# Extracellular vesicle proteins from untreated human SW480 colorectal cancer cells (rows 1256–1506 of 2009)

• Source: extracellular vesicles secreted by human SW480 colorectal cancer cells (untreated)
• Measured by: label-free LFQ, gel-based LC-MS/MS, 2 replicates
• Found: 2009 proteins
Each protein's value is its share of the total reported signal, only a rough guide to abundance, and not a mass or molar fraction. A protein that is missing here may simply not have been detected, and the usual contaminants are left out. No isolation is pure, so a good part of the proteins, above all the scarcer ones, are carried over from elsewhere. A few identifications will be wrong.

rank,gene,accession,name,share (ppm),seen in
1256,SLC6A6/SLC6A13/SLC6A11,P31641,Sodium- and chloride-dependent taurine transporter,33,2/2
1257,EIF4G2,P78344,Eukaryotic translation initiation factor 4 gamma 2,33,2/2
1258,PDCD6,O75340,Programmed cell death protein 6,33,1/2
1259,GDI1,P31150,Rab GDP dissociation inhibitor alpha,33,1/2
1260,SCAMP3,O14828,Secretory carrier-associated membrane protein 3,33,2/2
1261,THOC2,Q8NI27,THO complex subunit 2,33,2/2
1262,DDX47,Q9H0S4,Probable ATP-dependent RNA helicase DDX47,33,2/2
1263,SART3,Q15020,"Spliceosome associated factor 3, U4/U6 recycling protein",32,2/2
1264,CAPNS1/CAPNS2,P04632,Calpain small subunit 1,32,1/2
1265,SUPT6H,Q7KZ85,Transcription elongation factor SPT6,32,2/2
1266,SRSF2,Q01130,Serine/arginine-rich splicing factor 2,32,1/2
1267,ADK,P55263,Adenosine kinase,32,2/2
1268,PHB1,P35232,Prohibitin 1,32,1/2
1269,BAIAP2L1,Q9UHR4,BAR/IMD domain-containing adapter protein 2-like 1,32,2/2
1270,ZNF207,O43670,BUB3-interacting and GLEBS motif-containing protein ZNF207,32,2/2
1271,RPL24,P83731,Large ribosomal subunit protein eL24,32,2/2
1272,LSS,P48449,Lanosterol synthase,32,2/2
1273,PSMD4,P55036,26S proteasome non-ATPase regulatory subunit 4,32,1/2
1274,RPL18A,Q02543,Large ribosomal subunit protein eL20,32,2/2
1275,PITPNA,Q00169,Phosphatidylinositol transfer protein alpha isoform,32,1/2
1276,PPME1,Q9Y570,Protein phosphatase methylesterase 1,32,2/2
1277,YKT6,O15498,Synaptobrevin homolog YKT6,31,1/2
1278,NXN,Q6DKJ4,Nucleoredoxin,31,1/2
1279,SLK,Q9H2G2,STE20-like serine/threonine-protein kinase,31,2/2
1280,STAG2,Q8N3U4,Cohesin subunit SA-2,31,2/2
1281,NECTIN1,Q15223,Nectin-1,31,2/2
1282,MYH14,Q7Z406,Myosin-14,31,2/2
1283,NAA10/NAA11,P41227,N-alpha-acetyltransferase 10,31,1/2
1284,EXOSC7,Q15024,Exosome complex component RRP42,31,2/2
1285,MAPK14,Q16539,Mitogen-activated protein kinase 14,31,2/2
1286,LUC7L3,O95232,Luc7-like protein 3,31,1/2
1287,HAGH,Q16775,"Hydroxyacylglutathione hydrolase, mitochondrial",31,2/2
1288,FAHD2A/FAHD2B,Q96GK7,"Oxaloacetate tautomerase FAHD2A, mitochondrial",31,2/2
1289,TUBB8,Q3ZCM7,Tubulin beta-8 chain,31,1/2
1290,TXNIP,Q9H3M7,Thioredoxin-interacting protein,31,1/2
1291,DNAJC13,O75165,DnaJ homolog subfamily C member 13,31,2/2
1292,TSPAN1,O60635,Tetraspanin-1,31,2/2
1293,DPP7,Q9UHL4,Dipeptidyl peptidase 2,30,1/2
1294,PRIM1,P49642,DNA primase small subunit,30,2/2
1295,SEPTIN10,Q9P0V9,Septin-10,30,2/2
1296,MYO15B,Q96JP2,Unconventional myosin-XVB,30,2/2
1297,PTPRE,P23469,Receptor-type tyrosine-protein phosphatase epsilon,30,2/2
1298,MARK2,Q7KZI7,Serine/threonine-protein kinase MARK2,30,2/2
1299,S100A2,P29034,Protein S100-A2,30,1/2
1300,DDX23,Q9BUQ8,Probable ATP-dependent RNA helicase DDX23,30,2/2
1301,SKIC8,Q9GZS3,Superkiller complex protein 8,30,2/2
1302,XPO5,Q9HAV4,Exportin-5,30,2/2
1303,GMPR2,Q9P2T1,GMP reductase 2,30,1/2
1304,EXOC8,Q8IYI6,Exocyst complex component 8,30,2/2
1305,TSPAN6,O43657,Tetraspanin-6,30,1/2
1306,HMBS,P08397,Porphobilinogen deaminase,30,1/2
1307,FIBP,O43427,Acidic fibroblast growth factor intracellular-binding protein,30,2/2
1308,NASP,P49321,Nuclear autoantigenic sperm protein,30,2/2
1309,HK2,P52789,Hexokinase-2,30,2/2
1310,PRPF40A,O75400,Pre-mRNA-processing factor 40 homolog A,30,2/2
1311,SMCHD1,A6NHR9,Structural maintenance of chromosomes flexible hinge domain-containing protein 1,30,2/2
1312,DENR,O43583,Density-regulated protein,30,2/2
1313,CGREF1,Q99674,Cell growth regulator with EF hand domain protein 1,30,2/2
1314,GAPVD1,Q14C86,GTPase-activating protein and VPS9 domain-containing protein 1,29,2/2
1315,TMOD3/TMOD1,Q9NYL9,Tropomodulin-3,29,1/2
1316,PPT1,P50897,Palmitoyl-protein thioesterase 1,29,2/2
1317,HSPBP1,Q9NZL4,Hsp70-binding protein 1,29,2/2
1318,CNOT1,A5YKK6,CCR4-NOT transcription complex subunit 1,29,2/2
1319,SPINT2,O43291,Kunitz-type protease inhibitor 2,29,1/2
1320,GRWD1,Q9BQ67,Glutamate-rich WD repeat-containing protein 1,29,1/2
1321,RANBP2/RGPD5/RGPD8/…,P49792,E3 SUMO-protein ligase RanBP2,29,2/2
1322,RASA2,Q15283,Ras GTPase-activating protein 2,29,2/2
1323,WASHC4,Q2M389,WASH complex subunit 4,29,2/2
1324,WDR12,Q9GZL7,Ribosome biogenesis protein WDR12,29,1/2
1325,RO60,P10155,RNA-binding protein RO60,29,2/2
1326,PTPN23,Q9H3S7,Tyrosine-protein phosphatase non-receptor type 23,29,2/2
1327,C11orf54,Q9H0W9,Ester hydrolase C11orf54,29,1/2
1328,LYAR,Q9NX58,Cell growth-regulating nucleolar protein,29,1/2
1329,PSMG2,Q969U7,Proteasome assembly chaperone 2,28,1/2
1330,NHLRC2,Q8NBF2,NHL repeat-containing protein 2,28,2/2
1331,RFC3,P40938,Replication factor C subunit 3,28,2/2
1332,GOLGA7,Q7Z5G4,Golgin subfamily A member 7,28,1/2
1333,GALM,Q96C23,Galactose mutarotase,28,1/2
1334,MVD,P53602,Diphosphomevalonate decarboxylase,28,2/2
1335,PLPBP,O94903,Pyridoxal phosphate homeostasis protein,28,1/2
1336,HPRT1,P00492,Hypoxanthine-guanine phosphoribosyltransferase,28,1/2
1337,SH3KBP1,Q96B97,SH3 domain-containing kinase-binding protein 1,28,2/2
1338,ACAA2,P42765,"3-ketoacyl-CoA thiolase, mitochondrial",28,1/2
1339,BAG6,P46379,Large proline-rich protein BAG6,28,2/2
1340,VDAC1,P21796,Non-selective voltage-gated ion channel VDAC1,28,1/2
1341,SMARCC2,Q8TAQ2,SWI/SNF complex subunit SMARCC2,28,1/2
1342,CPSF3,Q9UKF6,Cleavage and polyadenylation specificity factor subunit 3,28,2/2
1343,PRPS2,P11908,Ribose-phosphate pyrophosphokinase 2,28,2/2
1344,ZPR1,O75312,Zinc finger protein ZPR1,28,2/2
1345,ACOT1/ACOT2,Q86TX2,Acyl-coenzyme A thioesterase 1,28,2/2
1346,BAZ1B,Q9UIG0,Tyrosine-protein kinase BAZ1B,28,1/2
1347,MMS19,Q96T76,MMS19 nucleotide excision repair protein homolog,28,2/2
1348,GOT2,P00505,"Aspartate aminotransferase, mitochondrial",28,2/2
1349,VAPA,Q9P0L0,Vesicle-associated membrane protein-associated protein A,28,1/2
1350,STX6,O43752,Syntaxin-6,28,2/2
1351,RPS6KA1,Q15418,Ribosomal protein S6 kinase alpha-1,27,2/2
1352,MYL12A/MYL12B/MYL9,P19105,Myosin regulatory light chain 12A,27,1/2
1353,CADM1,Q9BY67,Cell adhesion molecule 1,27,2/2
1354,PDLIM7,Q9NR12,PDZ and LIM domain protein 7,27,1/2
1355,UBE2Z,Q9H832,Ubiquitin-conjugating enzyme E2 Z,27,2/2
1356,ATRN,O75882,Attractin,27,2/2
1357,PM20D2,Q8IYS1,Xaa-Arg dipeptidase,27,2/2
1358,ME1/ME3,P48163,NADP-dependent malic enzyme,27,1/2
1359,EPHX1,P07099,Epoxide hydrolase 1,27,1/2
1360,SERINC1,Q9NRX5,Serine incorporator 1,27,1/2
1361,HRAS,P01112,GTPase HRas,27,1/2
1362,CNNM4,Q6P4Q7,Metal transporter CNNM4,27,2/2
1363,FBXO2,Q9UK22,F-box only protein 2,27,1/2
1364,NOLC1,Q14978,Nucleolar and coiled-body phosphoprotein 1,27,1/2
1365,WDR48,Q8TAF3,WD repeat-containing protein 48,27,2/2
1366,SEMA3B,Q13214,Semaphorin-3B,27,2/2
1367,PRKCD,Q05655,Protein kinase C delta type,27,2/2
1368,AGO2,Q9UKV8,Protein argonaute-2,27,2/2
1369,PPP2R5E/PPP2R5B,Q16537,Serine/threonine-protein phosphatase 2A 56 kDa regulatory subunit epsilon isoform,27,2/2
1370,SUPT5H,O00267,Transcription elongation factor SPT5,27,2/2
1371,BMP1/TLL2/TLL1,P13497,Bone morphogenetic protein 1,27,2/2
1372,STK4,Q13043,Serine/threonine-protein kinase 4,27,1/2
1373,HSPA14,Q0VDF9,Heat shock 70 kDa protein 14,27,2/2
1374,DPP9,Q86TI2,Dipeptidyl peptidase 9,27,2/2
1375,SLC16A10,Q8TF71,Monocarboxylate transporter 10,27,2/2
1376,TMEM45B,Q96B21,Transmembrane protein 45B,26,1/2
1377,FAM120A/FAM120A2P,Q9NZB2,Constitutive coactivator of PPAR-gamma-like protein 1,26,2/2
1378,EEPD1,Q7L9B9,Endonuclease/exonuclease/phosphatase family domain-containing protein 1,26,2/2
1379,TM9SF1,O15321,Transmembrane 9 superfamily member 1,26,2/2
1380,RPL17,P18621,Large ribosomal subunit protein uL22,26,1/2
1381,MEAK7,Q6P9B6,MTOR-associated protein MEAK7,26,2/2
1382,RBMX,P38159,"RNA-binding motif protein, X chromosome",26,2/2
1383,NCOA4,Q13772,Nuclear receptor coactivator 4,26,2/2
1384,TNFRSF18,Q9Y5U5,Tumor necrosis factor receptor superfamily member 18,26,2/2
1385,FAM98B,Q52LJ0,Protein FAM98B,26,2/2
1386,IPO9,Q96P70,Importin-9,26,2/2
1387,SNAP23,O00161,Synaptosomal-associated protein 23,26,1/2
1388,SNX5,Q9Y5X3,Sorting nexin-5,26,1/2
1389,KLC1,Q07866,Kinesin light chain 1,26,2/2
1390,AGPS,O00116,"Alkyldihydroxyacetonephosphate synthase, peroxisomal",26,1/2
1391,HIP1,O00291,Huntingtin-interacting protein 1,26,2/2
1392,CCNYL1,Q8N7R7,Cyclin-Y-like protein 1,26,2/2
1393,P3H1,Q32P28,Prolyl 3-hydroxylase 1,26,2/2
1394,ABI1,Q8IZP0,Abl interactor 1,25,1/2
1395,BLVRB,P30043,Flavin reductase (NADPH),25,1/2
1396,RPL34,P49207,Large ribosomal subunit protein eL34,25,1/2
1397,ASL,P04424,Argininosuccinate lyase,25,2/2
1398,ZYX,Q15942,Zyxin,25,2/2
1399,CPSF1,Q10570,Cleavage and polyadenylation specificity factor subunit 1,25,2/2
1400,UCHL5,Q9Y5K5,Ubiquitin carboxyl-terminal hydrolase isozyme L5,25,2/2
1401,SEC31A,O94979,Protein transport protein Sec31A,25,2/2
1402,RPL31,P62899,Large ribosomal subunit protein eL31,25,1/2
1403,DHX36,Q9H2U1,ATP-dependent DNA/RNA helicase DHX36,25,2/2
1404,TARDBP,Q13148,TAR DNA-binding protein 43,25,1/2
1405,FMNL2/FMNL3,Q96PY5,Formin-like protein 2,24,2/2
1406,CHST14,Q8NCH0,Carbohydrate sulfotransferase 14,24,2/2
1407,TM9SF4,Q92544,Transmembrane 9 superfamily member 4,24,1/2
1408,DNASE2,O00115,Deoxyribonuclease-2-alpha,24,1/2
1409,RPF2,Q9H7B2,Ribosome production factor 2 homolog,24,1/2
1410,SLC38A1,Q9H2H9,Sodium-coupled neutral amino acid symporter 1,24,1/2
1411,DLD,P09622,"Dihydrolipoyl dehydrogenase, mitochondrial",24,1/2
1412,TM9SF3,Q9HD45,Transmembrane 9 superfamily member 3,24,1/2
1413,DOCK7,Q96N67,Dedicator of cytokinesis protein 7,24,2/2
1414,DCTN2,Q13561,Dynactin subunit 2,24,1/2
1415,HCFC1/HCFC2,P51610,Host cell factor 1,24,2/2
1416,CSK/MATK,P41240,Tyrosine-protein kinase CSK,24,1/2
1417,SNX12,Q9UMY4,Sorting nexin-12,24,1/2
1418,CBX3,Q13185,Chromobox protein homolog 3,24,2/2
1419,TRAP1,Q12931,"Heat shock protein 75 kDa, mitochondrial",23,2/2
1420,NPC1,O15118,NPC intracellular cholesterol transporter 1,23,1/2
1421,TRIP13,Q15645,Pachytene checkpoint protein 2 homolog,23,2/2
1422,POLD1,P28340,DNA polymerase delta catalytic subunit,23,2/2
1423,RRP12,Q5JTH9,RRP12-like protein,23,2/2
1424,ECE1,P42892,Endothelin-converting enzyme 1,23,2/2
1425,RPL26,P61254,Large ribosomal subunit protein uL24,23,1/2
1426,ACVR1,Q04771,Activin receptor type-1,23,1/2
1427,PRIM2,P49643,DNA primase large subunit,23,2/2
1428,WASHC5,Q12768,WASH complex subunit 5,23,2/2
1429,HSPA12A,O43301,Heat shock 70 kDa protein 12A,23,2/2
1430,CDC42BPB,Q9Y5S2,Serine/threonine-protein kinase MRCK beta,23,2/2
1431,QSOX2,Q6ZRP7,Sulfhydryl oxidase 2,23,1/2
1432,PLD2,O14939,Phospholipase D2,23,2/2
1433,RNMT,O43148,mRNA cap guanine-N(7) methyltransferase,23,2/2
1434,VDAC2,P45880,Non-selective voltage-gated ion channel VDAC2,23,1/2
1435,TNS4,Q8IZW8,Tensin-4,22,2/2
1436,WDR5,P61964,WD repeat-containing protein 5,22,1/2
1437,IFITM1/IFITM2/IFITM3,P13164,Interferon-induced transmembrane protein 1,22,1/2
1438,GLUD2,P49448,"Glutamate dehydrogenase 2, mitochondrial",22,1/2
1439,CDC37,Q16543,Hsp90 co-chaperone Cdc37,22,2/2
1440,IGFBP7,Q16270,Insulin-like growth factor-binding protein 7,22,2/2
1441,MGAT1,P26572,"Alpha-1,3-mannosyl-glycoprotein 2-beta-N-acetylglucosaminyltransferase",22,1/2
1442,OSGEP,Q9NPF4,tRNA N6-adenosine threonylcarbamoyltransferase,22,2/2
1443,AAMP,Q13685,Angio-associated migratory cell protein,22,2/2
1444,ARAF/BRAF/RAF1,P10398,Serine/threonine-protein kinase A-Raf,22,2/2
1445,CAT,P04040,Catalase,22,1/2
1446,SYNGR2,O43760,Synaptogyrin-2,22,1/2
1447,AIFM1,O95831,"Apoptosis-inducing factor 1, mitochondrial",21,1/2
1448,ATXN2L,Q8WWM7,Ataxin-2-like protein,21,2/2
1449,RRM2,P31350,Ribonucleoside-diphosphate reductase subunit M2,21,2/2
1450,TPD52L2,O43399,Tumor protein D54,21,1/2
1451,TBC1D10A,Q9BXI6,TBC1 domain family member 10A,21,2/2
1452,NMD3,Q96D46,60S ribosomal export protein NMD3,21,2/2
1453,ROCK1,Q13464,Rho-associated protein kinase 1,21,2/2
1454,PRKCI,P41743,Protein kinase C iota type,21,2/2
1455,GOLGA7B,Q2TAP0,Golgin subfamily A member 7B,21,1/2
1456,STX2,P32856,Syntaxin-2,21,2/2
1457,CTNNBL1,Q8WYA6,Beta-catenin-like protein 1,21,2/2
1458,RAB22A/RAB31,Q9UL26,Ras-related protein Rab-22A,21,1/2
1459,LYPLA2,O95372,Acyl-protein thioesterase 2,21,1/2
1460,FTL,P02792,Ferritin light chain,21,2/2
1461,GIT1/GIT2,Q9Y2X7,ARF GTPase-activating protein GIT1,21,2/2
1462,RRS1,Q15050,Ribosome biogenesis regulatory protein homolog,21,1/2
1463,CLIC5/CLIC6,Q9NZA1,Chloride intracellular channel protein 5,21,1/2
1464,PSMB4,P28070,Proteasome subunit beta type-4,21,1/2
1465,PRPF4,O43172,U4/U6 small nuclear ribonucleoprotein Prp4,21,1/2
1466,INF2,Q27J81,Inverted formin-2,21,2/2
1467,RPRD1B,Q9NQG5,Regulation of nuclear pre-mRNA domain-containing protein 1B,21,2/2
1468,SYMPK,Q92797,Symplekin,21,2/2
1469,AK1/AK5,P00568,Adenylate kinase isoenzyme 1,21,1/2
1470,NHERF2,Q15599,Na(+)/H(+) exchange regulatory cofactor NHE-RF2,20,1/2
1471,ABCC3,O15438,ATP-binding cassette sub-family C member 3,20,1/2
1472,ACSL1,P33121,Long-chain-fatty-acid--CoA ligase 1,20,1/2
1473,DYNC1LI2,O43237,Cytoplasmic dynein 1 light intermediate chain 2,20,2/2
1474,BLMH,Q13867,Bleomycin hydrolase,20,1/2
1475,HSD17B12,Q53GQ0,Very-long-chain 3-oxoacyl-CoA reductase,20,1/2
1476,PREP,P48147,Prolyl endopeptidase,20,2/2
1477,VSNL1,P62760,Visinin-like protein 1,20,1/2
1478,ZDHHC14,Q8IZN3,Palmitoyltransferase ZDHHC14,20,1/2
1479,ATP6V0D1,P61421,V-type proton ATPase subunit d 1,20,1/2
1480,PPM1A,P35813,Protein phosphatase 1A,20,2/2
1481,DNM1,Q05193,Dynamin-1,20,2/2
1482,EEA1,Q15075,Early endosome antigen 1,20,1/2
1483,MSH6,P52701,DNA mismatch repair protein Msh6,20,2/2
1484,RPL23A,P62750,Large ribosomal subunit protein uL23,20,1/2
1485,ARRB1,P49407,Beta-arrestin-1,20,1/2
1486,PTGES3,Q15185,Prostaglandin E synthase 3,20,1/2
1487,RHOG,P84095,Rho-related GTP-binding protein RhoG,20,1/2
1488,ABTB3,A6QL63,Ankyrin repeat- and BTB/POZ domain-containing protein 3,20,2/2
1489,MRE11,P49959,Double-strand break repair protein MRE11,20,2/2
1490,BTD,P43251,Biotinidase,20,1/2
1491,DUT,P33316,"Deoxyuridine 5'-triphosphate nucleotidohydrolase, mitochondrial",20,1/2
1492,ATP2A2/ATP2A3,P16615,Sarcoplasmic/endoplasmic reticulum calcium ATPase 2,20,1/2
1493,NARS1,O43776,"Asparagine--tRNA ligase, cytoplasmic",20,1/2
1494,CIB1,Q99828,Calcium and integrin-binding protein 1,19,1/2
1495,NAE1,Q13564,NEDD8-activating enzyme E1 regulatory subunit,19,2/2
1496,EIF2B2,P49770,Translation initiation factor eIF2B subunit beta,19,1/2
1497,COASY,Q13057,Bifunctional coenzyme A synthase,19,1/2
1498,NUDCD1,Q96RS6,NudC domain-containing protein 1,19,1/2
1499,VANGL1,Q8TAA9,Vang-like protein 1,19,1/2
1500,TCAF1,Q9Y4C2,TRPM8 channel-associated factor 1,19,1/2
1501,DNMT1,P26358,DNA (cytosine-5)-methyltransferase 1,19,2/2
1502,DIP2A,Q14689,Disco-interacting protein 2 homolog A,19,1/2
1503,AURKB/AURKC,Q96GD4,Aurora kinase B,19,2/2
1504,APOBEC3C,Q9NRW3,DNA dC->dU-editing enzyme APOBEC-3C,19,1/2
1505,GALK2,Q01415,N-acetylgalactosamine kinase,19,2/2
1506,FUCA1,P04066,Tissue alpha-L-fucosidase,19,1/2